## EIF3S3 (Eukaryotic translation initiation factor 3 subunit H) in Homo sapiens

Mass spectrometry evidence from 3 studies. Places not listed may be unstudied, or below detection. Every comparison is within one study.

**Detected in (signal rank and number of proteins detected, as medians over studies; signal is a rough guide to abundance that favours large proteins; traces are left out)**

  SCC61 cells — #530 of 3300 (1 study)
  craniopharyngioma — #980 of 5300 (1 study)
  JSQ-3 cells — #790 of 3300 (1 study)
  SQ20B cells — #1200 of 3200 (1 study)

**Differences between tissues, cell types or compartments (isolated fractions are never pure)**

  small extracellular vesicles vs cell lysate — human SW480 colorectal cancer cells — quantified only in SW480 lysate (n=3)
  small membrane-bound remnants vs cell lysate — human SW620 colorectal cancer cells — 1.7-fold lower (n=3)